PRPF3 U4/U6 small nuclear ribonucleoprotein Prp3 in Equus caballus

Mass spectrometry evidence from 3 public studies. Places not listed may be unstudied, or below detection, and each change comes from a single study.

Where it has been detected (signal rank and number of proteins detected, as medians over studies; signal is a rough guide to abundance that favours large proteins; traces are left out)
* articular cartilage	rank 1800 of 3000 (1 study)
* superficial digital flexor tendon	rank 3100 of 4600 (1 study)
* right atrium	rank 3300 of 4800 (1 study)